# CG3662, CG3662, isoform A, Drosophila melanogaster [Q2PDW1]

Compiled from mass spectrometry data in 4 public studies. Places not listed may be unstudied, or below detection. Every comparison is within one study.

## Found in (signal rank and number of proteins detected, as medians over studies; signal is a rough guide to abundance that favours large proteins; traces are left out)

* whole body  rank 1300 of 3100 (1 study)
* male accessory gland  rank 1100 of 1600 (1 study)
* head  rank 2900 of 5300 (1 study)

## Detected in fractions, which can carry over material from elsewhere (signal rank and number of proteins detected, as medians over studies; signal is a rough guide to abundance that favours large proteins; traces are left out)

* S2 cells, lipid droplets  rank 1100 of 4100 (1 study)